ARVCF delta catenin family member (ARVCF) in Bos taurus

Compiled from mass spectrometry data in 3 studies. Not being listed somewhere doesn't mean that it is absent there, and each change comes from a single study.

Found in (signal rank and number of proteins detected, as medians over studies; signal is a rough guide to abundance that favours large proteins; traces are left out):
kidney; no. 880 of 5200 (1 study)
arcuate nucleus; no. 2200 of 4300 (1 study)

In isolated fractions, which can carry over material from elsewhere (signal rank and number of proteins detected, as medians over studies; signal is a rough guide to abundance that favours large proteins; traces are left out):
lens cortex, insoluble fraction; no. 54 of 1200 (1 study)

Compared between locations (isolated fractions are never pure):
insoluble fraction of lens cortex fiber cells from bovine lenses; outer cortex region 2 vs inner cortex: 1.6-fold higher (n=4)